Title: CELE_ZK813.7 (Neuropeptide-Like Protein), Caenorhabditis elegans

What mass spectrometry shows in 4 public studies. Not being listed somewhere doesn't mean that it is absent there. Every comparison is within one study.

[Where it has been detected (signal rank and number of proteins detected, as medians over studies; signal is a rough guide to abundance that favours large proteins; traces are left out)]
adult worm — no. 850 of 1900 (1 study)
whole body — no. 1900 of 4900 (2 studies, 1300 to 2400)

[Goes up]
single whole adult Caenorhabditis elegans worms; adult day 10 vs adult day 1: quantified only in Day 10 (n=10)
single whole adult Caenorhabditis elegans worms; adult day 10 vs adult day 5: 3× (n=10)
whole adult C. elegans worms; day 5 vs day 1 of adulthood, wild type: 6.9× (n=4)
whole adult C. elegans worms; day 15 vs day 1 of adulthood, wild type: 6.6× (n=4)
whole adult Caenorhabditis elegans worms fed E. coli HT115; adult day 12 vs adult day 2, both control RNAi: 2.6× (n=5)
whole wild-type Caenorhabditis elegans worms grown on E. coli; metformin (100 mM) vs untreated, in wild-type worms: 1.7× (n=3)

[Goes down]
single whole aged Caenorhabditis elegans worms; mobility class C vs mobility class A: 4.4× (n=10)
single whole aged Caenorhabditis elegans worms; mobility class C vs mobility class B: 4.9× (n=10)